Rhizobium favelukesii LPU83_0860 (Phasin domain-containing protein) [W6RCZ7]

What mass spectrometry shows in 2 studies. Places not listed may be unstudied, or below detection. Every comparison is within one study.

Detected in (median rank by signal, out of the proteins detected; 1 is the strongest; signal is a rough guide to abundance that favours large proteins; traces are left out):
  cultured cells  no. 290 of 3300 (1 study)

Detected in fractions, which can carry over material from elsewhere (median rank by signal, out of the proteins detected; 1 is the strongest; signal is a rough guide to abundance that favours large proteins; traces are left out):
  cultured cells, membranes  no. 83 of 2800 (1 study)
  cultured cells, cytosol  no. 140 of 1800 (1 study)